## Danio rerio Amino acid transporter (slc1a5)

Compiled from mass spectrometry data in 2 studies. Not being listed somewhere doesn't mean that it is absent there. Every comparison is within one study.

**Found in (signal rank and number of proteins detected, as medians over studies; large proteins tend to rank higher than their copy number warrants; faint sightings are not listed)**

- PAC2 cells: no. 1000 of 6400 (1 study)
- larva: no. 3600 of 6000 (1 study)

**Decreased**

- day 18 (early stationary phase) vs day 7 (mid-exponential phase), in zebrafish PAC2 embryonic cell line cultured cells: 1.8× (n=3)